## Carboxymethylproline

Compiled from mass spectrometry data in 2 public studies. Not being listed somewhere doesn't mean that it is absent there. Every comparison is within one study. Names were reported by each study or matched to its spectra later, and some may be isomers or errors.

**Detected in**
cecum (Mus musculus with Escherichia coli): 1 study
cecum (Mus musculus): 1 study
stomach contents (Mus musculus): 1 study
proximal small intestine contents (Mus musculus): 1 study
mid small intestine contents (Mus musculus): 1 study
distal small intestine contents (Mus musculus): 1 study
cecal contents (Mus musculus): 1 study
colon contents (Mus musculus): 1 study